**Danio rerio GRB10-interacting GYF protein 2 (gigyf2)**

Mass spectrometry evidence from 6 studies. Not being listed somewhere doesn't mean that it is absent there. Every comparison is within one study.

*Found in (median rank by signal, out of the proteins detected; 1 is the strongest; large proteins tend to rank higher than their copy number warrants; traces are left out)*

  larval trunk | #1200 of 5700 (1 study)
  embryo | #2700 of 5700 (2 studies, 2200 to 3200)
  atrium | #3300 of 5300 (1 study)
  ventricle | #3200 of 5000 (1 study)
  PAC2 cells | #3700 of 6400 (1 study)
  liver | #3600 of 5200 (1 study)